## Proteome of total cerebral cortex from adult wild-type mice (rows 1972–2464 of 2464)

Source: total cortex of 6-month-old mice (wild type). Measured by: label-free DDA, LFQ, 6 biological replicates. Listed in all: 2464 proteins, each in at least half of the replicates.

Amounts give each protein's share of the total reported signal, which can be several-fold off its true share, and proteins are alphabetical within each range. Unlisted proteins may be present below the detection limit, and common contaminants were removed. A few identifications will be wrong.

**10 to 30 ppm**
Abcb7 [Q61102]
Abcf1 [Q6P542]
Abcf2 [Q99LE6]
Abhd16a [Q9Z1Q2]
Abraxas2 [Q3TCJ1]
Acadm [P45952]
Acadsb [Q9DBL1]
Acan [Q61282]
Acbd6 [Q9D061]
Acot11 [Q8VHQ9]
Acsl3 [Q9CZW4]
Adgrb1 [Q3UHD1]
Adgrl3 [Q80TS3]
Ado [Q6PDY2]
Agpat1 [O35083]
Agpat3 [Q9D517]
Aimp2 [Q8R010]
Ajm1 [A2AJA9]
Anln [Q8K298]
Anp32b [Q9EST5]
Anxa3 [O35639]
Apbb1 [Q9QXJ1]
Arap2 [Q8BZ05]
Arfgef2/Arfgef1 [A2A5R2]
Arfip2 [Q8K221]
Arhgap26 [Q6ZQ82]
Arhgap5 [P97393]
Arl15 [Q8BGR6]
Armc6 [Q8BNU0]
Armt1 [A6H630]
Atg7 [Q9D906]
Atl3 [Q91YH5]
Atp9a [O70228]
Atpaf1 [Q811I0]
Atrx [Q61687]
Avl9 [Q80U56]
Babam1 [Q3UI43]
Bcas3 [Q8CCN5]
Bckdha [P50136]
Bclaf1 [Q8K019]
Bles03 [Q8VD62]
Bpgm [P15327]
Bri3bp [Q8BXV2]
Bzw1 [Q9CQC6]
C1qa [P98086]
C1qc [Q02105]
C2cd4c [Q5HZI2]
Ca1 [P13634]
Cacna2d2 [Q6PHS9]
Cacnb1 [Q8R3Z5]
Cadps2 [Q8BYR5]
Calcoco1 [Q8CGU1]
Camkk1 [Q8VBY2]
Camsap2 [Q8C1B1]
Capn5 [O08688]
Carmil2 [Q3V3V9]
Cat [P24270]
Cav1 [P49817]
Ccdc47 [Q9D024]
Ccny [Q8BGU5]
Cdc5l [Q6A068]
Cdh10 [P70408]
Chmp6 [P0C0A3]
Cirbp [P60824]
Clptm1 [Q8VBZ3]
Clvs1 [Q9D4C9]
Cmpk2 [Q3U5Q7]
Cnn3 [Q9DAW9]
Cnr1 [P47746]
Col4a1 [P02463]
Cope [O89079]
Coq7 [P97478]
Cpne1 [Q8C166]
Cryzl1 [Q921W4]
Csnk1e [Q9JMK2]
Cstf2 [Q8BIQ5]
Ctnna1 [P26231]
Cul4b [A2A432]
Cyld [Q80TQ2]
Dab2ip [Q3UHC7]
Dag1 [Q62165]
Dagla [Q6WQJ1]
Dazap1 [Q9JII5]
Dcun1d1 [Q9QZ73]
Ddah2 [Q99LD8]
Ddi2 [A2ADY9]
Dgke [Q9R1C6]
Dgkz [Q80UP3]
Dhrs7 [Q9CXR1]
Dhx15 [O35286]
Diras1 [Q91Z61]
Dmac2l [Q9CRA7]
Dnaja3 [Q99M87]
Dnajb2 [Q9QYI5]
Dnajc8 [Q6NZB0]
Dnal1 [Q05A62]
Dock3 [Q8CIQ7]
Drg2 [Q9QXB9]
Ech1 [O35459]
Echdc1 [Q9D9V3]
Eef1e1 [Q9D1M4]
Eftud2 [O08810]
Eif2s2 [Q99L45]
Eif3g [Q9Z1D1]
Eif3i [Q9QZD9]
Eif4a3 [Q91VC3]
Eif5b [Q05D44]
Elavl3 [Q60900]
Emc7 [Q9EP72]
Enah [Q03173]
Entpd2 [O55026]
Ero1a [Q8R180]
Esyt2 [Q3TZZ7]
Ethe1 [Q9DCM0]
Exoc1 [Q8R3S6]
Exoc6b [A6H5Z3]
Fabp7 [P51880]
Fam162a [Q9D6U8]
Fam171a2 [A2A699]
Fbll1 [Q80WS3]
Fbxo41 [Q6NS60]
Fhl1 [P97447]
Flad1 [Q8R123]
Flnb [Q80X90]
Fmr1 [P35922]
Fn3k [Q9ER35]
Fnbp1 [Q80TY0]
Fnbp1l [Q8K012]
Frrs1l [B1AXV0]
G3bp1 [P97855]
Gabrb3 [P63080]
Gabrg2/Gabrg1 [P22723]
Gbe1 [Q9D6Y9]
Gclc [P97494]
Ggct [Q9D7X8]
Gid8 [Q9D7M1]
Gldc [Q91W43]
Glyr1 [Q922P9]
Gmpr [Q9DCZ1]
Gnai3 [Q9DC51]
Gng10 [Q9CXP8]
Gng5 [Q80SZ7]
Gpt [Q8QZR5]
Grcc10 [O35127]
Grm7 [Q68ED2]
Gtf2i [Q9ESZ8]
Guk1 [Q64520]
Habp4 [Q9JKS5]
Hcfc1 [Q61191]
Hcn2 [O88703]
Hdac2/Hdac1 [P70288]
Hip1 [Q8VD75]
Hsd17b12 [O70503]
Hsd17b8 [P50171]
Hsdl2 [Q2TPA8]
Ighm [P01872]
Inf2 [Q0GNC1]
Ipo9 [Q91YE6]
Iqsec3 [Q3TES0]
Isyna1 [Q9JHU9]
Itfg1 [Q99KW9]
Itm2b [O89051]
Kalrn [A2CG49]
Kcna1 [P16388]
Kcnma1 [Q08460]
Kif3a [P28741]
L2hgdh [Q91YP0]
Lactb [Q9EP89]
Lamp1 [P11438]
Lamtor1 [Q9CQ22]
Lman1 [Q9D0F3]
Lpcat4 [Q6NVG1]
Lyrm4 [Q8K215]
Lztfl1 [Q9JHQ5]
Macrod1 [Q922B1]
Magi2 [Q9WVQ1]
Map1s [Q8C052]
Map2k6 [P70236]
Mapk8ip3 [Q9ESN9]
Mblac2 [Q8BL86]
Mccc2 [Q3ULD5]
Mdp1 [Q9D967]
Mesd [Q9ERE7]
Metap2 [O08663]
Mfn2 [Q80U63]
Mical3 [Q8CJ19]
Mien1 [Q9CQ86]
Mlec [Q6ZQI3]
Mrps27 [Q8BK72]
Mtap [Q9CQ65]
Mtch1 [Q791T5]
Myh14 [Q6URW6]
Myo1b [P46735]
Naa15 [Q80UM3]
Nadk2 [Q8C5H8]
Nck2 [O55033]
Ncln [Q8VCM8]
Ndufaf2 [Q59J78]
Nectin1 [Q9JKF6]
Nedd4 [P46935]
Nherf2 [Q9JHL1]
Nop56 [Q9D6Z1]
Nploc4 [P60670]
Nrbp1 [Q99J45]
Nudcd3 [Q8R1N4]
Nudt11/Nudt10/Nudt4 [P0C028]
Nudt5 [Q9JKX6]
Oxsr1 [Q6P9R2]
Pafah1b3 [Q61205]
Pam [P97467]
Pcbp3 [P57722]
Pde4d [Q01063]
Pde6d [O55057]
Pdk1 [Q8BFP9]
Pfas [Q5SUR0]
Pgam5 [Q8BX10]
Pip4k2a [O70172]
Pitrm1 [Q8K411]
Pkia [P63248]
Plxnb1 [Q8CJH3]
Plxnd1 [Q3UH93]
Pmm2 [Q9Z2M7]
Pon2 [Q62086]
Ppfia2 [Q8BSS9]
Ppil1 [Q9D0W5]
Ppp1ca [P62137]
Ppp1r14a [Q91VC7]
Ppp6r2 [Q8R3Q2]
Ppp6r3 [Q922D4]
Prkcd [P28867]
Prmt5 [Q8CIG8]
Prrc2c [Q3TLH4]
Ptgr2 [Q8VDQ1]
Ptgr3 [Q8BGC4]
Ptp4a1 [Q63739]
Ptpn5 [P54830]
Puf60 [Q3UEB3]
Pycr2 [Q922Q4]
Rab11fip2 [G3XA57]
Rab27b [Q99P58]
Rab31 [Q921E2]
Rab9a [Q9R0M6]
Ranbp3 [Q9CT10]
Rasgrf2 [P70392]
Rbbp7 [Q60973]
Rbfox1 [Q9JJ43]
Rbm39 [Q8VH51]
Rbp1 [Q00915]
Rbx1 [P62878]
Reep2 [Q8VCD6]
Reps1 [O54916]
Rev1 [Q920Q2]
Rexo2 [Q9D8S4]
Rgs20 [Q9QZB1]
Ric8a [Q3TIR3]
Rpl36a [P83882]
Rps24 [P62849]
Rsu1 [Q01730]
Rwdd1 [Q9CQK7]
Sap18 [O55128]
Sar1b [Q9CQC9]
Sbds [P70122]
Scfd1 [Q8BRF7]
Scn1b [P97952]
Serpina1b [P22599]
Sez6l2 [Q4V9Z5]
Sf1 [Q64213]
Sh3glb1 [Q9JK48]
Sh3kbp1 [Q8R550]
Shroom2 [A2ALU4]
Sik3 [Q6P4S6]
Slc25a1 [Q8JZU2]
Slc25a25 [A2ASZ8]
Slc30a1 [Q60738]
Slc44a2 [Q8BY89]
Slc7a14 [Q8BXR1]
Slmap [Q3URD3]
Sltm [Q8CH25]
Smap [Q9R0P4]
Snrpa [Q62189]
Snrpa1 [P57784]
Snrpc [Q62241]
Snrpf [P62307]
Snu13 [Q9D0T1]
Sort1 [Q6PHU5]
Spag9 [Q58A65]
Sqstm1 [Q64337]
Srp54 [P14576]
Srrm2 [Q8BTI8]
Srrt [Q99MR6]
Ssbp1 [Q9CYR0]
Ssr1 [Q9CY50]
Stub1 [Q9WUD1]
Stxbp3 [Q60770]
Stxbp6 [Q8R3T5]
Sumo1 [P63166]
Synj2bp [Q9D6K5]
Sypl1 [O09117]
Tacc1 [Q6Y685]
Tagln2 [Q9WVA4]
Tcea1 [P10711]
Tex2 [Q6ZPJ0]
Th [P24529]
Them6 [Q80ZW2]
Thrap3 [Q569Z6]
Thumpd1 [Q99J36]
Thyn1 [Q91YJ3]
Tmed4 [Q8R1V4]
Tmem30a [Q8VEK0]
Tmx1 [Q8VBT0]
Trim32 [Q8CH72]
Trim9 [Q8C7M3]
Trnt1 [Q8K1J6]
Trp53i11 [Q4QQM4]
Tsg101 [Q61187]
Tsr2 [Q8C8T8]
Ttr [P07309]
Ubl4a [P21126]
Ufd1 [P70362]
Vac14 [Q80WQ2]
Vcam1 [P29533]
Vps13c [Q8BX70]
Vps25 [Q9CQ80]
Vps26a [P40336]
Vps28 [Q9D1C8]
Vps51 [Q3UVL4]
Vps53 [Q8CCB4]
Vwa5a [Q99KC8]
Wdr54 [Q9R0D8]
Wnk2 [Q3UH66]
Znf207 [Q9JMD0]
Zyx [Q62523]

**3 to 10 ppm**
Abcb8 [Q9CXJ4]
Abhd10 [Q6PE15]
Abhd11 [Q8K4F5]
Ache [P21836]
Acin1 [Q9JIX8]
Adcyap1r1 [P70205]
Adnp [Q9Z103]
Aifm3 [Q3TY86]
Akt1s1 [Q9D1F4]
Akt3 [Q9WUA6]
Amer2 [Q8CCJ4]
Ankrd63 [A2ARS0]
Aplp1 [Q03157]
Aplp2 [Q06335]
Apool [Q78IK4]
Arfgef3 [Q3UGY8]
Asap2 [Q7SIG6]
Bcr [Q6PAJ1]
Bcs1l [Q9CZP5]
Bltp3b [A2RSJ4]
Brca2 [P97929]
Brinp1 [Q920P3]
Cavin2 [Q63918]
Celf4/Celf6 [Q7TSY6]
Ces1c [P23953]
Chgb [P16014]
Chid1 [Q922Q9]
Chmp2b [Q8BJF9]
Chn1 [Q91V57]
Chtop [Q9CY57]
Cnnm2 [Q3TWN3]
Coq3 [Q8BMS4]
Cplx3 [Q8R1B5]
Creld1 [Q91XD7]
Ddc [O88533]
Ddx42 [Q810A7]
Dnajc7 [Q9QYI3]
Drg1 [P32233]
Ecpas [Q6PDI5]
Edc4 [Q3UJB9]
Ehd4 [Q9EQP2]
Eif3k [Q9DBZ5]
Eif3m [Q99JX4]
Emb [P21995]
Eps15 [P42567]
Erc1 [Q99MI1]
Etf1 [Q8BWY3]
Evl [P70429]
Faf2 [Q3TDN2]
Fam131b [Q3TY60]
Fam210a [Q8BGY7]
Fam81a [Q3UXZ6]
Fdx2 [Q9CPW2]
Flii [Q9JJ28]
Fyn/Yes1 [P39688]
Gapvd1 [Q6PAR5]
Get4 [Q9D1H7]
Gfod1 [Q3UHD2]
Gga1 [Q8R0H9]
Gpr37 [Q9QY42]
Gprc5b [Q923Z0]
Gss [P51855]
Hccs [P53702]
Hebp1 [Q9R257]
Hnrnpul1 [Q8VDM6]
Hspa13 [Q8BM72]
Htra2 [Q9JIY5]
Igbp1 [Q61249]
Impdh2 [P24547]
Isoc1 [Q91V64]
Kcnq2 [Q9Z351]
Lamtor3 [O88653]
Llgl1 [Q80Y17]
Lpgat1 [Q91YX5]
Lrba [Q9ESE1]
Lsm2 [O35900]
Lsm6 [P62313]
Lzic [Q8K3C3]
Macrod2 [Q3UYG8]
Maip1 [Q8BHE8]
Mboat7 [Q8CHK3]
Mcam [Q8R2Y2]
Mecr [Q9DCS3]
Mef2c/Mef2a/Mef2d [Q8CFN5]
Mix23 [Q8R3Q6]
Mrtfb [P59759]
Mydgf [Q9CPT4]
Ndufaf4 [Q9D1H6]
Nit1 [Q8VDK1]
Nolc1 [E9Q5C9]
Nt5c3a [Q9D020]
Nup62 [Q63850]
Osbpl10/Osbpl11 [S4R1M9]
Oxsm [Q9D404]
Padi2 [Q08642]
Pcyox1l [Q8C7K6]
Pdlim1 [O70400]
Penk [P22005]
Pgam2 [O70250]
Pitpnc1 [Q8K4R4]
Plcd1 [Q8R3B1]
Plcg1 [Q62077]
Plin3 [Q9DBG5]
Podxl2 [Q8CAE9]
Ppp1r12b [Q8BG95]
Ppp2r5b [Q6PD28]
Prodh [Q9WU79]
Prpf40a [Q9R1C7]
Psph [Q99LS3]
Pts [Q9R1Z7]
Q8C3W1, Uncharacterized protein C1orf198 homolog
Rab4a [P56371]
Rae1 [Q8C570]
Rasgrf1 [P27671]
Rnf214 [Q8BFU3]
RO60 [O08848]
Rpl30 [P62889]
Rptor [Q8K4Q0]
Rragc/Rragd [Q99K70]
S100a16 [Q9D708]
Scg5 [P12961]
Sec61b [Q9CQS8]
Selenof [Q9ERR7]
Skic8 [Q9ERF3]
Slc25a46 [Q9CQS4]
Slc27a1 [Q60714]
Slc30a9 [Q5IRJ6]
Smpd3 [Q9JJY3]
Stk11 [Q9WTK7]
Stk32c [Q8QZV4]
Taok1 [Q5F2E8]
Tars3 [Q8BLY2]
Tbcc [Q8VCN9]
Tceal3 [Q8R0A5]
Tcerg1 [Q8CGF7]
Tcp11l1 [Q8BTG3]
Tgm2 [P21981]
Tmem11 [Q8BK08]
Tmem132a [Q922P8]
Tmem33 [Q9CR67]
Tnpo3 [Q6P2B1]
Tomm40l [Q9CZR3]
Tpp1 [O89023]
Trappc10 [Q3TLI0]
Uap1l1 [Q3TW96]
Ubfd1 [Q78JW9]
Usp11 [Q99K46]
Vps13a [Q5H8C4]
Vps16 [Q920Q4]
Vps37c [Q8R105]
Vps4a [Q8VEJ9]
Wdr13 [Q91V09]
Ybx1 [P62960]
Ythdf3 [Q8BYK6]
Znf326 [O88291]

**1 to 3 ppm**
Adcy1 [O88444]
Efnb2 [P52800]
Fmnl2 [A2APV2]
Hectd3 [Q3U487]
Pcnp [Q6P8I4]
Tubgcp2 [Q921G8]